**CCDC124, Coiled-coil domain-containing protein 124 in Homo sapiens (entries 1 to 293 of 881)**

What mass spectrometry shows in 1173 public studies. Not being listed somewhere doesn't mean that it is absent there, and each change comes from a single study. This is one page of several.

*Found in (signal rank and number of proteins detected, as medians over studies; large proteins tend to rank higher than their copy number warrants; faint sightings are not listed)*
MFM223 and MDA-MB-231 cells; no. 380 of 6900 (1 study)
SK-MEL-147 cells; no. 440 of 8000 (1 study)
chorionic villus; no. 140 of 680 (1 study)
Flp-In 293 cells; no. 500 of 7700 (1 study)
BeWo b30 cells; no. 410 of 4000 (1 study)
melanoma tumor; no. 340 of 2700 (1 study)
BLM cells; no. 590 of 7700 (1 study)
HEK293A cells; no. 450 of 4400 (1 study)
U1 cells (Homo sapiens with Human immunodeficiency virus 1); no. 560 of 6400 (1 study)
hESC-derived organoids; no. 590 of 7200 (1 study)
QBI-293 cells; no. 590 of 7000 (1 study)
pericytes (Homo sapiens with Severe acute respiratory syndrome coronavirus 2); no. 610 of 6500 (1 study)
MD55A3 cells; no. 660 of 7700 (1 study)
double-positive cells; no. 580 of 5800 (1 study)
trophectoderm-like cells; no. 720 of 8600 (1 study)
anterior lens capsule; no. 610 of 5500 (1 study)
KM12 cells; no. 660 of 5500 (2 studies, 500 to 810)
hematopoietic stem cells; no. 520 of 3500 (1 study)
neurons; no. 690 of 5800 (1 study)
inner foreskin; no. 220 of 580 (1 study)
T-REx-293 cells; no. 780 of 7100 (2 studies, 720 to 840)
pericytes (Homo sapiens with Human immunodeficiency virus 1 with Severe acute respiratory syndrome coronavirus 2); no. 750 of 6500 (1 study)
KCNR cells; no. 880 of 8700 (1 study)
HEK293 Flp-In cells; no. 870 of 8400 (1 study)
LNCaP AI cells; no. 800 of 6700 (1 study)
kidney tubules; no. 690 of 5000 (1 study)
neural progenitor cells; no. 840 of 7300 (3 studies, 790 to 1200)
lymphoma cell lines; no. 950 of 9100 (1 study)
KMS-34 cells; no. 680 of 4700 (1 study)
telencephalic organoids; no. 780 of 5900 (1 study)
outer foreskin; no. 250 of 600 (1 study)
KM12L4a cells; no. 780 of 5600 (1 study)
OPM-2 cells; no. 950 of 8100 (1 study)
GSC456 glioblastoma stem cells; no. 890 of 7000 (1 study)
Mast97 cells; no. 1000 of 8700 (1 study)
induced hepatocytes; no. 820 of 5900 (1 study)
MAST109 cells; no. 1000 of 8700 (1 study)
SK-N-SH cells (Homo sapiens with Severe acute respiratory syndrome coronavirus 2); no. 750 of 4600 (1 study)
iPSC-derived neuronal cells; no. 970 of 7600 (1 study)
UT-7 cells; no. 850 of 5900 (1 study)
patient-derived tumoroids; no. 910 of 6600 (1 study)
H9 embryonic stem cells; no. 760 of 4600 (1 study)
NCI-H1975 cells; no. 830 of 5500 (2 studies, 370 to 1300)
KM12C cells; no. 930 of 6800 (1 study)
Flp-In T-REx 293 cells; no. 1000 of 8300 (1 study)
type 2 skeletal muscle fibers; no. 490 of 1900 (1 study)
HEK293T cells; no. 830 of 5200 (47 studies, middle half 640 to 970)
luminal progenitor cells; no. 890 of 5800 (1 study)
RD cells (Homo sapiens with Enterovirus A71); no. 590 of 2600 (1 study)
NALM-6 cells; no. 1000 of 8100 (1 study)
HMy2.C1R cells; no. 1000 of 7700 (1 study)
skin organoid epidermis; no. 980 of 7100 (1 study)
LS180 cells; no. 1200 of 11000 (1 study)
OCI-AML5 cells; no. 900 of 5900 (1 study)
stem cell-derived islets; no. 800 of 4700 (1 study)
embryoid bodies; no. 1000 of 7200 (1 study)
mobilized peripheral blood CD34+ cells; no. 1100 of 8300 (1 study)
EA.hy926 cells; no. 1100 of 7900 (2 studies, 1000 to 1100)
RKO cells; no. 870 of 5200 (9 studies, middle half 730 to 1100)
pancreatic neuroendocrine neoplasm; no. 1000 of 7000 (1 study)
SKOV3-IP1 cells; no. 960 of 6300 (1 study)
SK-N-BE(2) cells; no. 990 of 6600 (2 studies, 920 to 1100)
H1299 cells; no. 1000 of 7300 (3 studies, 550 to 1200)
MV4-11 cells; no. 970 of 6300 (6 studies, 600 to 1500)
1BR3-hTERT cells; no. 1100 of 7400 (1 study)
HK-2 cells (Homo sapiens with Severe acute respiratory syndrome coronavirus 2); no. 810 of 4300 (1 study)
KG-1a cells; no. 950 of 6000 (1 study)
SK-N-BE(2) cells (Homo sapiens with Human alphaherpesvirus 3); no. 920 of 5600 (1 study)
aortic smooth muscle cells; no. 890 of 5300 (1 study)
HAP1 cells; no. 1000 of 7100 (11 studies, middle half 950 to 1100)
SH-SY5Y cells; no. 1000 of 7100 (16 studies, middle half 910 to 1300)
HCT-15 cells; no. 950 of 5900 (2 studies, 770 to 1100)
iPSC-derived astrocytes (Homo sapiens with JC polyomavirus); no. 1100 of 7600 (1 study)
pluripotent stem cell-derived neurons; no. 800 of 4100 (1 study)
RC-K8 cells; no. 1100 of 7800 (1 study)
colon cancer cells; no. 990 of 6100 (1 study)
metastatic pancreatic ductal adenocarcinoma tumor; no. 1100 of 7000 (1 study)
EOL-1 cells; no. 980 of 5900 (1 study)
PLB-985 cells; no. 980 of 5900 (1 study)
HFE145 cells; no. 620 of 2400 (1 study)
SW1990 cells; no. 1100 of 7000 (1 study)
HEK293 cells; no. 970 of 5700 (50 studies, middle half 770 to 1200)
MOLT-4 cells; no. 970 of 5600 (2 studies, 740 to 1200)
A375 cells; no. 970 of 5600 (14 studies, middle half 860 to 1300)
SNU-387 cells; no. 1000 of 6300 (2 studies, 870 to 1200)
NT2 cells; no. 1000 of 6100 (2 studies, 400 to 1600)
AMO-1 cells; no. 830 of 3900 (2 studies, 690 to 970)
Huh7 xenograft tumor (Homo sapiens with Mus musculus); no. 880 of 4400 (1 study)
HUVEC-CS cells; no. 1000 of 5900 (1 study)
ChiPS4 cells; no. 830 of 3900 (1 study)
LX-2 cells; no. 1100 of 7300 (2 studies, 1100 to 1200)
tumor; no. 1100 of 6200 (1 study)
KM12SM cells; no. 1100 of 6700 (1 study)
germinal vesicle oocytes; no. 1000 of 6000 (1 study)
pancreatic cancer cells; no. 1100 of 6300 (3 studies, 830 to 2000)
SCC13 cells; no. 890 of 4400 (1 study)
MEL202 R625G-DEG cells; no. 1200 of 7900 (1 study)
SD-1 cells; no. 1000 of 5700 (1 study)
imBMEP-A cells; no. 810 of 3500 (1 study)
MDA-MB-468 cells; no. 1000 of 5600 (5 studies, 890 to 3200)
RPMI-8226 cells; no. 960 of 4900 (3 studies, 850 to 1700)
T24 cells; no. 1100 of 6100 (2 studies, 330 to 1800)
MEG-01 cells; no. 1200 of 7300 (2 studies, 890 to 1500)
oral squamous cell carcinoma; no. 940 of 4600 (1 study)
Burkitt lymphoma tumor; no. 970 of 4900 (1 study)
PSN1 cells; no. 1300 of 8900 (1 study)
leukemic stem/progenitor cells; no. 1200 of 7800 (1 study)
iPSC-derived cardioids; no. 950 of 4600 (1 study)
coronary artery endothelial cells; no. 970 of 4700 (3 studies, 560 to 1100)
HEL92.1.7 cells; no. 1100 of 5800 (1 study)
MCF7-TR cells; no. 800 of 3100 (1 study)
Kasumi-1 cells; no. 950 of 4500 (3 studies, 700 to 1300)
KG-1 cells; no. 1100 of 6000 (1 study)
Ishikawa cells; no. 1000 of 5400 (2 studies, 960 to 1100)
Merkel cell carcinoma xenograft tumor (Homo sapiens with Mus musculus); no. 1500 of 11000 (1 study)
SEM cells; no. 1300 of 8100 (1 study)
prostate cancer cells; no. 970 of 4500 (4 studies, 720 to 4300)
RD cells; no. 1300 of 7700 (2 studies, 780 to 1800)
right atrial appendage; no. 910 of 3900 (1 study)
cortical plate; no. 740 of 2600 (1 study)
osteosarcoma cells; no. 1200 of 7100 (1 study)
A375R cells; no. 1100 of 5600 (1 study)
breast tumor; no. 970 of 4400 (6 studies, 400 to 2500)
VCaP cells; no. 1200 of 6300 (2 studies, 700 to 1600)
soleus muscle; no. 1000 of 4700 (2 studies, 410 to 1600)
pluripotent stem cells; no. 1100 of 5600 (1 study)
lung microvascular endothelial cells; no. 1000 of 4600 (1 study)
SK-N-BE(2)-C cells; no. 1000 of 4700 (1 study)
bone marrow reticulocytes; no. 620 of 1700 (1 study)
LPS141 cells; no. 1200 of 6600 (1 study)
AC16 cells (Homo sapiens with Severe acute respiratory syndrome coronavirus 2); no. 990 of 4400 (1 study)
SQ20B cells; no. 850 of 3200 (1 study)
PeTa cells; no. 920 of 3700 (1 study)
stem cell-derived cerebral organoids; no. 1100 of 5600 (1 study)
reticulocytes; no. 520 of 1200 (1 study)
brain organoids (Homo sapiens with Oropouche virus); no. 1100 of 5200 (1 study)
iPSC-derived neural cells; no. 1400 of 8300 (1 study)
iPSC-derived dopaminergic neurons; no. 1400 of 8800 (1 study)
HFFF2 cells; no. 1300 of 6700 (1 study)
bone marrow mesenchymal stem cells; no. 1000 of 4400 (2 studies, 840 to 1200)
Ramos cells; no. 1000 of 4500 (5 studies, 520 to 1600)
giant cell tumor of bone cells; no. 1300 of 7000 (1 study)
SIG-M5 cells; no. 1200 of 5800 (1 study)
medulloblastoma tumor; no. 1400 of 8300 (1 study)
U937 cells; no. 1100 of 5400 (6 studies, 870 to 1800)
AML cells; no. 1200 of 6000 (3 studies, 1200 to 1800)
lung adenocarcinoma cells; no. 1200 of 5600 (3 studies, 710 to 1400)
Expi293F cells; no. 910 of 3400 (1 study)
LP-1 cells; no. 1400 of 8100 (1 study)
HL-60 cells; no. 1100 of 4600 (6 studies, 540 to 2100)
293T cells (Homo sapiens with Severe acute respiratory syndrome coronavirus 2); no. 1400 of 7600 (1 study)
cholangiocytes; no. 1400 of 7500 (1 study)
left atrium; no. 1100 of 5300 (1 study)
PL-21 cells; no. 1200 of 5700 (1 study)
HEL cells; no. 1200 of 5500 (1 study)
A549-ACE2 cells; no. 1200 of 5700 (3 studies, 990 to 1400)
TEX cells; no. 1300 of 6800 (1 study)
OV81.2 cells; no. 1300 of 7200 (1 study)
SUM159PT cells; no. 1200 of 5600 (6 studies, 920 to 3300)
EBC-1 cells; no. 1100 of 5000 (2 studies, 760 to 1500)
2-cell embryo; no. 1200 of 6100 (1 study)
HCT116 cells; no. 1100 of 5100 (34 studies, middle half 990 to 1400)
BE(2)-C cells; no. 1200 of 5400 (2 studies, 1000 to 1300)
embryonic stem cells; no. 1300 of 7100 (6 studies, 1100 to 2100)
TT cells; no. 1500 of 8100 (1 study)
pericytes; no. 1300 of 6500 (1 study)
valve interstitial cells; no. 1400 of 7600 (1 study)
SW480 cells; no. 1300 of 6700 (8 studies, middle half 1200 to 1700)
glioblastoma cells; no. 1100 of 5000 (6 studies, 880 to 2300)
pancreatic islets; no. 1100 of 4700 (3 studies, 1000 to 2100)
NCI-H292 cells; no. 1300 of 6000 (1 study)
U-87 MG cells; no. 1200 of 5200 (4 studies, 850 to 1200)
MDA-MB-436 cells; no. 660 of 1600 (1 study)
NT2-D1 cells; no. 1100 of 4800 (1 study)
Huh7 cells (Homo sapiens with SARS coronavirus); no. 1300 of 6500 (1 study)
MOLM-13 cells; no. 1100 of 4800 (4 studies, 610 to 1400)
Huh-7 Lunet cells; no. 860 of 2700 (1 study)
SeAx cells; no. 980 of 3500 (1 study)
WM239A cells; no. 1400 of 7200 (1 study)
A549 cells (Homo sapiens with Simian adenovirus Y25 with Severe acute respiratory syndrome coronavirus 2); no. 1300 of 6400 (1 study)
induced pluripotent stem cells; no. 1400 of 7300 (17 studies, middle half 1200 to 1600)
dermal fibroblasts; no. 1300 of 5700 (9 studies, middle half 960 to 1400)
epithelial cells; no. 890 of 2900 (1 study)
A549-ACE2 cells (Homo sapiens with Severe acute respiratory syndrome coronavirus 2); no. 1300 of 5700 (3 studies, 1000 to 1500)
NLF cells; no. 1000 of 3600 (1 study)
cancer cell lines; no. 1400 of 6900 (2 studies, 1100 to 1700)
KBM-7 cells; no. 1500 of 7500 (1 study)
H1975 cells; no. 930 of 3000 (1 study)
mammary epithelial and breast cancer cell lines; no. 1100 of 4300 (1 study)
bronchial epithelial cells (Homo sapiens with Severe acute respiratory syndrome-related coronavirus); no. 1200 of 5400 (1 study)
epidermis of skin equivalent; no. 1000 of 3700 (1 study)
22Rv1 cells; no. 1200 of 5100 (9 studies, middle half 940 to 2000)
mammary xenograft tumor (Homo sapiens with Mus musculus); no. 1500 of 8100 (1 study)
T-ALL cells; no. 1200 of 4800 (2 studies)
midbrain organoids; no. 1400 of 6300 (1 study)
SK-MEL-28 cells; no. 1400 of 7000 (2 studies, 1100 to 1800)
MM6 cells; no. 1300 of 5900 (1 study)
mesenchymal stem cells; no. 1200 of 4800 (4 studies, 880 to 2000)
Huh7 cells; no. 1500 of 7300 (10 studies, middle half 1000 to 1700)
fibroblasts (Homo sapiens with Murine respirovirus); no. 1500 of 7300 (1 study)
perirhinal cortex; no. 1200 of 4900 (1 study)
IGROV1 cells; no. 1200 of 5200 (1 study)
SW480 and SW620 cells; no. 1000 of 3700 (1 study)
lentoid bodies; no. 1600 of 8700 (1 study)
OKF6/TERT1 cells; no. 1100 of 4100 (1 study)
BT-549 cells; no. 1400 of 7000 (3 studies, 1100 to 1600)
RMG-1 cells; no. 870 of 2500 (1 study)
bronchial epithelial cells (Homo sapiens with Severe acute respiratory syndrome coronavirus 2); no. 1300 of 5400 (1 study)
DAOY cells; no. 1300 of 5900 (2 studies, 810 to 1900)
T cells; no. 1100 of 4000 (5 studies, 480 to 2000)
Jurkat cells; no. 1400 of 5900 (18 studies, middle half 940 to 1400)
trophoblast stem cells; no. 1300 of 5200 (2 studies, 1000 to 1500)
A549 cells; no. 1400 of 6300 (26 studies, middle half 1200 to 1700)
colon organoids; no. 1500 of 7500 (1 study)
dermal microvascular endothelial cells; no. 1500 of 6700 (2 studies, 1400 to 1500)
K562 cells; no. 1400 of 6000 (22 studies, middle half 1000 to 1700)
CHME3 cells; no. 1100 of 3800 (1 study)
MCF7 and T47D cells; no. 1500 of 7400 (1 study)
cerebral organoids; no. 1400 of 5700 (8 studies, middle half 1200 to 2000)
293T cells; no. 1300 of 5400 (2 studies, 1300 to 1400)
EGI-1 cells; no. 1400 of 5800 (1 study)
PC-3 cells; no. 1400 of 6400 (9 studies, middle half 1300 to 2300)
MRC-5 cells (Homo sapiens with Simian adenovirus Y25 with Severe acute respiratory syndrome coronavirus 2); no. 1400 of 5900 (1 study)
Mono-Mac-6 cells; no. 1400 of 6000 (1 study)
BT40 cells; no. 1200 of 4600 (1 study)
CA1 region of hippocampus; no. 1300 of 5300 (1 study)
differentiated neural progenitor cells; no. 1400 of 5900 (1 study)
neuroblastoma cells; no. 1100 of 3800 (1 study)
WaGa cells (Homo sapiens with Merkel cell polyomavirus); no. 1200 of 4200 (1 study)
MDA-MB-231 cells; no. 1200 of 4300 (36 studies, middle half 950 to 1500)
bronchial epithelial cells; no. 1100 of 3700 (3 studies, 630 to 2300)
RS4;11 cells; no. 1400 of 5800 (1 study)
MKN45 cells; no. 910 of 2400 (1 study)
C1R cells; no. 870 of 2200 (1 study)
SCC61 cells; no. 1100 of 3300 (1 study)
MCF10A cells; no. 1400 of 5600 (9 studies, middle half 1200 to 2300)
MO3.13 cells; no. 720 of 1500 (2 studies, 720 to 730)
medulloblastoma; no. 1600 of 7700 (2 studies, 1400 to 1900)
JSQ-3 cells; no. 1100 of 3300 (1 study)
type 1 skeletal muscle fibers; no. 810 of 1900 (1 study)
HFFF-TERT fibroblasts (Homo sapiens with human cytomegalovirus); no. 1600 of 7300 (1 study)
T2 cells; no. 1300 of 4700 (1 study)
OVSAHO cells; no. 1300 of 5000 (1 study)
skin dermal-epidermal junction; no. 570 of 920 (1 study)
OMM2.3 cells; no. 1100 of 3300 (1 study)
H460 cells; no. 1300 of 4800 (2 studies, 1100 to 1500)
SK-OV-3 cells; no. 1100 of 3400 (6 studies, 200 to 1400)
ABC-1 cells; no. 1100 of 3300 (1 study)
SET-2 cells; no. 1400 of 5900 (1 study)
prostate cancer organoids; no. 1600 of 7100 (1 study)
neural stem cells; no. 1700 of 8400 (2 studies, 1600 to 1800)
gastric cancer cell lines; no. 1600 of 7500 (1 study)
A2780 cells; no. 1500 of 6100 (4 studies, 1300 to 1800)
microglia; no. 1600 of 7200 (1 study)
MM.1S cells; no. 1400 of 5600 (8 studies, middle half 1200 to 1500)
HUVEC; no. 1500 of 6500 (5 studies, 1200 to 1900)
melanoma; no. 1600 of 7300 (3 studies, 1100 to 2000)
N/TERT keratinocytes; no. 1300 of 4700 (1 study)
B cells; no. 1300 of 4900 (2 studies, 970 to 1700)
BEAS-2B cells; no. 1400 of 5100 (2 studies, 980 to 1800)
H4 neuroglioma cells; no. 1100 of 3500 (1 study)
A549-ACE2 cells (Homo sapiens with Severe acute respiratory syndrome-related coronavirus); no. 1500 of 5700 (1 study)
SNU-C5 cells (Homo sapiens with Escherichia coli); no. 1900 of 9100 (1 study)
intermediate monocytes; no. 1200 of 4100 (1 study)
ventricular zone; no. 980 of 2600 (1 study)
pancreatic tumor; no. 1700 of 7600 (3 studies, 1500 to 5000)
PNT1A cells; no. 1400 of 5300 (1 study)
A1847 cells; no. 1300 of 4400 (1 study)
kidney tubular epithelial cells; no. 1900 of 9200 (1 study)
spleen; no. 1100 of 3200 (1 study)
brain endothelial cells; no. 1800 of 8500 (1 study)
CD8+ CAR-T cells; no. 1600 of 6400 (1 study)
colorectal cancer organoids; no. 1600 of 6200 (3 studies, 850 to 2100)
SNU-C5 cells; no. 1800 of 8000 (1 study)
dental pulp stem cells; no. 1300 of 4400 (1 study)
HPB-ALL cells; no. 1100 of 3200 (1 study)
A549 cells (Homo sapiens with Influenza A virus); no. 1700 of 7100 (4 studies, 1200 to 2200)
naive pluripotent stem cells; no. 1300 of 4300 (1 study)
1321N1 cells; no. 2100 of 11000 (1 study)
THP-1 cells; no. 1300 of 4400 (17 studies, middle half 1100 to 1900)
CuFi-5 cells; no. 1200 of 3700 (1 study)
LS174T cells; no. 1400 of 4700 (2 studies)
SK-BR-3 cells; no. 1400 of 4500 (2 studies, 970 to 1700)
iPSC-derived cardiomyocyte differentiation culture; no. 1300 of 4400 (1 study)
brain microvascular endothelial cells; no. 1400 of 4900 (5 studies, 1100 to 1500)
HT-29 cells; no. 1700 of 7100 (6 studies, 1100 to 2400)
fibroblasts; no. 1700 of 6800 (5 studies, 1200 to 2700)
myoblasts (Homo sapiens with Zika virus); no. 1200 of 3300 (1 study)
iPSC-derived myoblasts; no. 1500 of 5700 (1 study)
T47D cells; no. 1400 of 4600 (6 studies, 1000 to 3600)
synovial fibroblasts; no. 1300 of 4100 (2 studies, 440 to 2200)
prostate tumor orthograft (Homo sapiens with Mus musculus); no. 1100 of 3000 (1 study)
U2OS cells; no. 1600 of 6500 (14 studies, middle half 1300 to 2000)